**Q8RVH5 Basic 7S globulin 2 in Glycine max**

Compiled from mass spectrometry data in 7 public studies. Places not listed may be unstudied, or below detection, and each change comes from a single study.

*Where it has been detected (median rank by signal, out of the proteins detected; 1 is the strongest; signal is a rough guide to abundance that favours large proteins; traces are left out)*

- miso (microbial community with Glycine max); no. 13 of 1200 (1 study)
- seed; no. 20 of 1800 (2 studies, 16 to 25)
- tofu; no. 18 of 1300 (1 study)
- alternative protein food; no. 33 of 4300 (1 study)
- tempeh (microbial community with Glycine max); no. 23 of 1100 (1 study)
- soy milk; no. 33 of 160 (1 study)
- radicle; no. 770 of 3100 (1 study)
- root; no. 1300 of 5500 (1 study)

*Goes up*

- roots including hypocotyl of 4-day-old soybean seedlings, cultivar Enrei; flooding (2 days) vs non-flooded, in wild type: 3-fold (n=3)
- roots including hypocotyl of 4-day-old soybean seedlings, flooding-tolerant mutant line; flooding (2 days) vs non-flooded, in mutant line: 2-fold (n=3)